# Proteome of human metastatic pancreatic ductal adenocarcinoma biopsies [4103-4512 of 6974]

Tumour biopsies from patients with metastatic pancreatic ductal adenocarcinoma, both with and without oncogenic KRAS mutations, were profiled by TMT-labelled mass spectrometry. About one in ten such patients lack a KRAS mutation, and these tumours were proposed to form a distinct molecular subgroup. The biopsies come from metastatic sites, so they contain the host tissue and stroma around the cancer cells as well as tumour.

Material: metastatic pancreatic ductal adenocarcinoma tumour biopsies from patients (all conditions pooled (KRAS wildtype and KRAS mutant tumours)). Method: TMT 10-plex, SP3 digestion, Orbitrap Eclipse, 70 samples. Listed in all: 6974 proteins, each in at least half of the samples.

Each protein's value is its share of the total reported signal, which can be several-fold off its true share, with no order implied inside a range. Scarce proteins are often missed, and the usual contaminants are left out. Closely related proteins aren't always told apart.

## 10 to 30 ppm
Gene name,Name
ABCA8,ABC-type organic anion transporter ABCA8
ABCB4,Phosphatidylcholine translocator ABCB4
ABCB6,ATP-binding cassette sub-family B member 6
ABCB8,Mitochondrial potassium channel ATP-binding subunit
ABCC4,ATP-binding cassette sub-family C member 4
ACOT12,Acetyl-coenzyme A thioesterase
ADAM17,Disintegrin and metalloproteinase domain-containing protein 17
AFG2A,ATPase family gene 2 protein homolog A
AIDA,"Axin interactor, dorsalization-associated protein"
AIMP2,Aminoacyl tRNA synthase complex-interacting multifunctional protein 2
ALDH1A2,Retinal dehydrogenase 2
ALG9,"Alpha-1,2-mannosyltransferase ALG9"
ANKRD17,Ankyrin repeat domain-containing protein 17
ANLN,Anillin
ANTXR2,Anthrax toxin receptor 2
ANXA13,Annexin A13
APC,Adenomatous polyposis coli protein
APIP,Methylthioribulose-1-phosphate dehydratase
APPL2,DCC-interacting protein 13-beta
APTX,Aprataxin
ARF5,ADP-ribosylation factor 5
ARL6IP4,ADP-ribosylation factor-like protein 6-interacting protein 4
ARL6IP6,ADP-ribosylation factor-like protein 6-interacting protein 6
ARVCF,Splicing regulator ARVCF
ATAD1,Outer mitochondrial transmembrane helix translocase
ATAD3B,ATPase family AAA domain-containing protein 3B
ATOX1,Copper transport protein ATOX1
ATP11A,Phospholipid-transporting ATPase IH
ATP5MK,"ATP synthase F(0) complex subunit k, mitochondrial"
ATP6V1G1,V-type proton ATPase subunit G 1
ATP9A,Probable phospholipid-transporting ATPase IIA
B3GLCT,"Beta-1,3-glucosyltransferase"
BAZ2A,Bromodomain adjacent to zinc finger domain protein 2A
BCAS2,Pre-mRNA-splicing factor SPF27
BCL7C,B-cell CLL/lymphoma 7 protein family member C
BLOC1S3,Biogenesis of lysosome-related organelles complex 1 subunit 3
BMP2K,BMP-2-inducible protein kinase
BPGM,Bisphosphoglycerate mutase
CAMK1D,Calcium/calmodulin-dependent protein kinase type 1D
CASP4,Caspase-4
CCDC80,Coiled-coil domain-containing protein 80
CDA,Cytidine deaminase
CDC16,Cell division cycle protein 16 homolog
CDC42BPA,Serine/threonine-protein kinase MRCK alpha
CEPT1,Choline/ethanolaminephosphotransferase 1
CHCHD6,MICOS complex subunit MIC25
CHD1L,Chromodomain-helicase-DNA-binding protein 1-like
CHD2,Chromodomain-helicase-DNA-binding protein 2
CHM,Rab proteins geranylgeranyltransferase component A 1
CHMP7,Charged multivesicular body protein 7
CIC,Protein capicua homolog
CISD2,CDGSH iron-sulfur domain-containing protein 2
CLDN4,Claudin-4
CLPP,"ATP-dependent Clp protease proteolytic subunit, mitochondrial"
COA3,"Cytochrome c oxidase assembly factor 3 homolog, mitochondrial"
COG1,Conserved oligomeric Golgi complex subunit 1
COG2,Conserved oligomeric Golgi complex subunit 2
COL8A1,Collagen alpha-1(VIII) chain
COQ6,"Ubiquinone biosynthesis monooxygenase COQ6, mitochondrial"
COX6A1,"Cytochrome c oxidase subunit 6A1, mitochondrial"
COX7B,"Cytochrome c oxidase subunit 7B, mitochondrial"
CSNK1G3,Casein kinase I isoform gamma-3
CSTF2,Cleavage stimulation factor subunit 2
CTSF,Cathepsin F
CWF19L1,CWF19-like protein 1
CWF19L2,CWF19-like protein 2
CYFIP2,Cytoplasmic FMR1-interacting protein 2
CYP4F11,Cytochrome P450 4F11
CYP4F3,Cytochrome P450 4F3
CYTH1,Cytohesin-1
D2HGDH,"D-2-hydroxyglutarate dehydrogenase, mitochondrial"
DCAF5,DDB1- and CUL4-associated factor 5
DERA,Deoxyribose-phosphate aldolase
DGLUCY,"D-glutamate cyclase, mitochondrial"
DICER1,Endoribonuclease Dicer
DIP2A,Disco-interacting protein 2 homolog A
DNAJC21,DnaJ homolog subfamily C member 21
DOCK9,Dedicator of cytokinesis protein 9
DOK2,Docking protein 2
DPAGT1,UDP-N-acetylglucosamine--dolichyl-phosphate N-acetylglucosaminephosphotransferase
DPY19L1,Protein C-mannosyl-transferase DPY19L1
DPY30,Protein dpy-30 homolog
DR1,Protein Dr1
DYNLRB1,Dynein light chain roadblock-type 1
EHMT2,Histone-lysine N-methyltransferase EHMT2
EIF3K,Eukaryotic translation initiation factor 3 subunit K
EMG1,Ribosomal RNA small subunit methyltransferase NEP1
EML1,Echinoderm microtubule-associated protein-like 1
EP300,Histone acetyltransferase p300
EPDR1,Mammalian ependymin-related protein 1
ERBB2,Receptor tyrosine-protein kinase erbB-2
EVI5,Ecotropic viral integration site 5 protein homolog
FAM136A,Protein FAM136A
FAM177A1,Protein FAM177A1
FAM210A,Protein FAM210A
FAM234A,Protein FAM234A
FAM98A,Protein FAM98A
FCN2,Ficolin-2
FCN3,Ficolin-3
FCSK,L-fucose kinase
FNDC1,Fibronectin type III domain-containing protein 1
FOLR2,Folate receptor beta
FOXRED1,FAD-dependent oxidoreductase domain-containing protein 1
GAP43,Neuromodulin
GCHFR,GTP cyclohydrolase 1 feedback regulatory protein
GCLM,Glutamate--cysteine ligase regulatory subunit
GIMAP8,GTPase IMAP family member 8
GJB1,Gap junction beta-1 protein
GLRX,Glutaredoxin-1
GMFB,Glia maturation factor beta
GNG5,Guanine nucleotide-binding protein G(I)/G(S)/G(O) subunit gamma-5
GNL2,Nucleolar GTP-binding protein 2
GPALPP1,GPALPP motifs-containing protein 1
GPATCH4,G patch domain-containing protein 4
GPC3,Glypican-3
GRAMD4,GRAM domain-containing protein 4
GSTZ1,Maleylacetoacetate isomerase
GTF2E2,Transcription initiation factor IIE subunit beta
GTF3C3,General transcription factor 3C polypeptide 3
GTF3C4,General transcription factor 3C polypeptide 4
HPCAL1,Hippocalcin-like protein 1
HS1BP3,HCLS1-binding protein 3
HS2ST1,Heparan sulfate 2-O-sulfotransferase 1
HSP90AA4P,Putative heat shock protein HSP 90-alpha A4
HTRA3,Serine protease HTRA3
ICAM3,Intercellular adhesion molecule 3
IFT25,Intraflagellar transport protein 25 homolog
IGFBP5,Insulin-like growth factor-binding protein 5
IL1RAP,Interleukin-1 receptor accessory protein
IMPDH1,Inosine-5'-monophosphate dehydrogenase 1
IST1,IST1 homolog
JPT2,Jupiter microtubule associated homolog 2
KBTBD11,Kelch repeat and BTB domain-containing protein 11
KIF23,Kinesin-like protein KIF23
KIF3A,Kinesin-like protein KIF3A
KLC2,Kinesin light chain 2
KNOP1,Lysine-rich nucleolar protein 1
KPNA2,Importin subunit alpha-1
LAG3,Lymphocyte activation gene 3 protein
LAMTOR3,Ragulator complex protein LAMTOR3
LCMT1,Leucine carboxyl methyltransferase 1
LDAF1,Lipid droplet assembly factor 1
LIMCH1,LIM and calponin homology domains-containing protein 1
LLPH,Protein LLP homolog
LMTK2,Serine/threonine-protein kinase LMTK2
LPXN,Leupaxin
LRATD2,Protein LRATD2
LRP5,Low-density lipoprotein receptor-related protein 5
LSM12,Protein LSM12
LXN,Latexin
LYPLA2,Acyl-protein thioesterase 2
LYPLAL1,Lysophospholipase-like protein 1
LZIC,Protein LZIC
MACO1,Macoilin
MAGI1,"Membrane-associated guanylate kinase, WW and PDZ domain-containing protein 1"
MAIP1,"m-AAA protease-interacting protein 1, mitochondrial"
MAN1A2,"Mannosyl-oligosaccharide 1,2-alpha-mannosidase IB"
MAP1A,Microtubule-associated protein 1A
MAP3K20,Mitogen-activated protein kinase kinase kinase 20
MAP4K5,Mitogen-activated protein kinase kinase kinase kinase 5
MAPKAPK3,MAP kinase-activated protein kinase 3
MARCHF5,E3 ubiquitin-protein ligase MARCHF5
MBL2,Mannose-binding protein C
MCRIP1,Mapk-regulated corepressor-interacting protein 1
METTL13,eEF1A lysine and N-terminal methyltransferase
METTL14,N(6)-adenosine-methyltransferase non-catalytic subunit METTL14
MGAM,Maltase-glucoamylase
MICAL2,[F-actin]-monooxygenase MICAL2
MICU2,"Calcium uptake protein 2, mitochondrial"
MINK1,Misshapen-like kinase 1
MIPEP,Mitochondrial intermediate peptidase
MKRN2,E3 ubiquitin-protein ligase makorin-2
MMP10,Stromelysin-2
MMP11,Stromelysin-3
MMRN1,Multimerin-1
MORC2,ATPase MORC2
MPZL1,Myelin protein zero-like protein 1
MRPL19,Large ribosomal subunit protein bL19m
MRPL39,Large ribosomal subunit protein mL39
MRPL50,Large ribosomal subunit protein mL50
MRPS18A,Large ribosomal subunit protein mL66
MRPS23,Small ribosomal subunit protein mS23
MRPS28,Small ribosomal subunit protein bS1m
MRPS34,Small ribosomal subunit protein mS34
MRPS7,Small ribosomal subunit protein uS7m
MSMP,Prostate-associated microseminoprotein
MTA1,Metastasis-associated protein MTA1
MTMR10,Myotubularin-related protein 10
MTUS1,Microtubule-associated tumor suppressor 1
MYCBP,c-Myc-binding protein
MYCBP2,E3 ubiquitin-protein ligase MYCBP2
NAA25,"N-alpha-acetyltransferase 25, NatB auxiliary subunit"
NAPG,Gamma-soluble NSF attachment protein
NARS2,Asparaginyl-tRNA synthetase
NAXE,NAD(P)H-hydrate epimerase
NCBP3,Nuclear cap-binding protein subunit 3
NCF4,Neutrophil cytosol factor 4
NCOR1,Nuclear receptor corepressor 1
NCOR2,Nuclear receptor corepressor 2
NDUFA8,NADH dehydrogenase [ubiquinone] 1 alpha subcomplex subunit 8
NDUFAF1,"Complex I intermediate-associated protein 30, mitochondrial"
NELFE,Negative elongation factor E
NENF,Neudesin
NFKBIB,NF-kappa-B inhibitor beta
NGEF,Ephexin-1
NGLY1,Peptide-N(4)-(N-acetyl-beta-glucosaminyl)asparagine amidase
NGRN,Neugrin
NIF3L1,NIF3-like protein 1
NKRF,NF-kappa-B-repressing factor
NOL10,Nucleolar protein 10
NOL6,Nucleolar protein 6
NOL9,Polynucleotide 5'-hydroxyl-kinase NOL9
NOSIP,Nitric oxide synthase-interacting protein
NPM3,Nucleoplasmin-3
NRP2,Neuropilin-2
NSRP1,Nuclear speckle splicing regulatory protein 1
NUDT21,Cleavage and polyadenylation specificity factor subunit 5
NUP188,Nucleoporin NUP188
NUP58,Nucleoporin p58/p45
NUTF2,Nuclear transport factor 2
OCRL,Inositol polyphosphate 5-phosphatase OCRL
OGT,UDP-N-acetylglucosamine--peptide N-acetylglucosaminyltransferase 110 kDa subunit
OSBPL1A,Oxysterol-binding protein-related protein 1
OTUD4,OTU domain-containing protein 4
P3H3,Prolyl 3-hydroxylase 3
PAAF1,Proteasomal ATPase-associated factor 1
PAF1,RNA polymerase II-associated factor 1 homolog
PALS1,Protein PALS1
PALS2,Protein PALS2
PAPOLA,Poly(A) polymerase alpha
PATL1,Protein PAT1 homolog 1
PAXBP1,PAX3- and PAX7-binding protein 1
PCTP,Phosphatidylcholine transfer protein
PDCD10,Programmed cell death protein 10
PDPK1,3-phosphoinositide-dependent protein kinase 1
PFDN4,Prefoldin subunit 4
PFDN5,Prefoldin subunit 5
PFDN6,Prefoldin subunit 6
PFKFB1,"6-phosphofructo-2-kinase/fructose-2,6-bisphosphatase 1"
PFKFB2,"6-phosphofructo-2-kinase/fructose-2,6-bisphosphatase 2"
PGAM5,"Serine/threonine-protein phosphatase PGAM5, mitochondrial"
PGM5,Phosphoglucomutase-like protein 5
PHC2,Polyhomeotic-like protein 2
PHF14,PHD finger protein 14
PHYKPL,5-phosphohydroxy-L-lysine phospho-lyase
PIEZO1,Piezo-type mechanosensitive ion channel component 1
PIGU,GPI-anchor transamidase component PIGU
PIK3CB,"Phosphatidylinositol 4,5-bisphosphate 3-kinase catalytic subunit beta isoform"
PIN4,Peptidyl-prolyl cis-trans isomerase NIMA-interacting 4
PITPNM1,Membrane-associated phosphatidylinositol transfer protein 1
PKP4,Plakophilin-4
PLAT,Tissue-type plasminogen activator
PLAUR,Urokinase plasminogen activator surface receptor
PLEKHA1,Pleckstrin homology domain-containing family A member 1
PLIN1,Perilipin-1
PLXNA1,Plexin-A1
POGZ,Pogo transposable element with ZNF domain
POLD3,DNA polymerase delta subunit 3
POLE3,DNA polymerase epsilon subunit 3
POLR1B,DNA-directed RNA polymerase I subunit RPA2
POLR1C,DNA-directed RNA polymerases I and III subunit RPAC1
POLR3A,DNA-directed RNA polymerase III subunit RPC1
PPFIBP2,Liprin-beta-2
PPIH,Peptidyl-prolyl cis-trans isomerase H
PPIL2,RING-type E3 ubiquitin-protein ligase PPIL2
PPIL3,Peptidyl-prolyl cis-trans isomerase-like 3
PPT1,Palmitoyl-protein thioesterase 1
PRAF2,PRA1 family protein 2
PRCC,Proline-rich protein PRCC
PRKAR2B,cAMP-dependent protein kinase type II-beta regulatory subunit
PRKD2,Serine/threonine-protein kinase D2
PRKRA,Interferon-inducible double-stranded RNA-dependent protein kinase activator A
PRP4K,Serine/threonine-protein kinase PRP4 homolog
PSMD5,26S proteasome non-ATPase regulatory subunit 5
PTGIS,Prostacyclin synthase
PVR,Poliovirus receptor
RAB17,Ras-related protein Rab-17
RAB24,Ras-related protein Rab-24
RAB25,Ras-related protein Rab-25
RAB34,Ras-related protein Rab-34
RAB9A,Ras-related protein Rab-9A
RABEP2,Rab GTPase-binding effector protein 2
RAF1,RAF proto-oncogene serine/threonine-protein kinase
RALGAPA2,Ral GTPase-activating protein subunit alpha-2
RAMAC,RNA guanine-N7 methyltransferase activating subunit
RASA3,Ras GTPase-activating protein 3
RBBP5,Retinoblastoma-binding protein 5
RBM5,RNA-binding protein 5
RDH10,Retinol dehydrogenase 10
REL,Proto-oncogene c-Rel
RELCH,RAB11-binding protein RELCH
RELL1,RELT-like protein 1
RHPN2,Rhophilin-2
RICTOR,Rapamycin-insensitive companion of mTOR
RING1,E3 ubiquitin-protein ligase RING1
RNF113A,E3 ubiquitin-protein ligase RNF113A
RPA2,Replication protein A 32 kDa subunit
RPF1,Ribosome production factor 1
RPL22L1,Ribosomal protein eL22-like
RPS6KA4,Ribosomal protein S6 kinase alpha-4
RSBN1L,Lysine-specific demethylase RSBN1L
RSL24D1,Probable ribosome biogenesis protein RLP24
SASH1,SAM and SH3 domain-containing protein 1
SBF1,Myotubularin-related protein 5
SCAF8,SR-related and CTD-associated factor 8
SCO1,"Protein SCO1 homolog, mitochondrial"
SEC14L4,SEC14-like protein 4
SELENOI,Ethanolaminephosphotransferase 1
SENP3,Sentrin-specific protease 3
SERPINE2,Glia-derived nexin
SH3D19,SH3 domain-containing protein 19
SHOC2,Leucine-rich repeat protein SHOC-2
SLC12A7,Solute carrier family 12 member 7
SLC12A9,Solute carrier family 12 member 9
SLC16A7,Monocarboxylate transporter 2
SLC22A9,Organic anion transporter 7
SLC30A1,Proton-coupled zinc antiporter SLC30A1
SLC38A4,Sodium-coupled neutral amino acid transporter 4
SLC44A4,Choline transporter-like protein 4
SLC67A1,Solute carrier family 67 member A1
SLC7A1,High affinity cationic amino acid transporter 1
SMC6,Structural maintenance of chromosomes protein 6
SMOC1,SPARC-related modular calcium-binding protein 1
SNCG,Gamma-synuclein
SNRNP27,U4/U6.U5 small nuclear ribonucleoprotein 27 kDa protein
SNRPC,U1 small nuclear ribonucleoprotein C
SNX30,Sorting nexin-30
SPINT2,Kunitz-type protease inhibitor 2
SPN,Leukosialin
SPOUT1,28S rRNA (uridine-N(3))-methyltransferase
SRFBP1,Serum response factor-binding protein 1
STARD3,StAR-related lipid transfer protein 3
STARD7,"StAR-related lipid transfer protein 7, mitochondrial"
STEAP4,Metalloreductase STEAP4
STK26,Serine/threonine-protein kinase 26
STRBP,Spermatid perinuclear RNA-binding protein
STS,Steryl-sulfatase
STX12,Syntaxin-12
SURF1,Surfeit locus protein 1
SYNE1,Nesprin-1
SYNM,Synemin
TBC1D10A,TBC1 domain family member 10A
TBCD,Tubulin-specific chaperone D
TCF25,Ribosome quality control complex subunit TCF25
TEP1,Telomerase protein component 1
THAP4,Peroxynitrite isomerase THAP4
THEM6,Protein THEM6
THG1L,Probable tRNA(His) guanylyltransferase
THUMPD3,tRNA (guanine(6)-N(2))-methyltransferase THUMP3
TIMM10,Mitochondrial import inner membrane translocase subunit Tim10
TIMM21,Mitochondrial import inner membrane translocase subunit Tim21
TIMMDC1,"Complex I assembly factor TIMMDC1, mitochondrial"
TLE3,Transducin-like enhancer protein 3
TLR3,Toll-like receptor 3
TM7SF2,Delta(14)-sterol reductase TM7SF2
TMC5,Transmembrane channel-like protein 5
TMED8,Protein TMED8
TMEM33,Transmembrane protein 33
TMEM41A,Transmembrane protein 41A
TMT1B,Thiol S-methyltransferase TMT1B
TNNI1,"Troponin I, slow skeletal muscle"
TNPO3,Transportin-3
TOLLIP,Toll-interacting protein
TOMM5,Mitochondrial import receptor subunit TOM5 homolog
TOR1A,Torsin-1A
TOR1B,Torsin-1B
TPST2,Protein-tyrosine sulfotransferase 2
TRAPPC13,Trafficking protein particle complex subunit 13
TRAPPC8,Trafficking protein particle complex subunit 8
TRIO,Triple functional domain protein
TRMT1L,tRNA (guanine(27)-N(2))-dimethyltransferase
TSG101,Tumor susceptibility gene 101 protein
TSSC4,U5 small nuclear ribonucleoprotein TSSC4
TSTD1,Thiosulfate:glutathione sulfurtransferase
TTC36,Tetratricopeptide repeat protein 36
TTYH3,Protein tweety homolog 3
TUBGCP3,Gamma-tubulin complex component 3
UBE2D3,Ubiquitin-conjugating enzyme E2 D3
UBE2I,SUMO-conjugating enzyme UBC9
UBE2Q1,Ubiquitin-conjugating enzyme E2 Q1
UBE3C,Ubiquitin-protein ligase E3C
UBE4A,Ubiquitin conjugation factor E4 A
UBR2,E3 ubiquitin-protein ligase UBR2
UBXN6,UBX domain-containing protein 6
UFSP2,Ufm1-specific protease 2
UHRF1,E3 ubiquitin-protein ligase UHRF1
URI1,Unconventional prefoldin RPB5 interactor 1
USP40,Ubiquitin carboxyl-terminal hydrolase 40
UTP11,Probable U3 small nucleolar RNA-associated protein 11
VAMP8,Vesicle-associated membrane protein 8
VPS52,Vacuolar protein sorting-associated protein 52 homolog
VSIG1,V-set and immunoglobulin domain-containing protein 1
WBP2,WW domain-binding protein 2
WDR13,WD repeat-containing protein 13
WDR45,WD repeat domain phosphoinositide-interacting protein 4
WDR46,WD repeat-containing protein 46
WDR55,WD repeat-containing protein 55
WDR81,WD repeat-containing protein 81
WIPF2,WAS/WASL-interacting protein family member 2
WTAP,Pre-mRNA-splicing regulator WTAP
XPO5,Exportin-5
XPO7,Exportin-7
YIPF5,Protein YIPF5
YTHDF1,YTH domain-containing family protein 1
ZAP70,Tyrosine-protein kinase ZAP-70
ZBTB1,Zinc finger and BTB domain-containing protein 1
ZHX2,Zinc fingers and homeoboxes protein 2
ZNF22,Zinc finger protein 22
ZNF800,Zinc finger protein 800
ZNF806,